Plasmodium RESA N-terminal domain-containing protein (PF3D7_1001800) in Plasmodium falciparum [Q8IK18]

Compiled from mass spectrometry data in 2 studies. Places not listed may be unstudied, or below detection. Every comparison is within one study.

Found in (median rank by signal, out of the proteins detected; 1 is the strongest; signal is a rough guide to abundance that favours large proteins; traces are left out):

  cultured cells	rank 2100 of 4200 (1 study)
  gametocytes	rank 2800 of 4300 (1 study)
  asexual blood stage (Plasmodium falciparum with Homo sapiens)	rank 3600 of 5900 (1 study)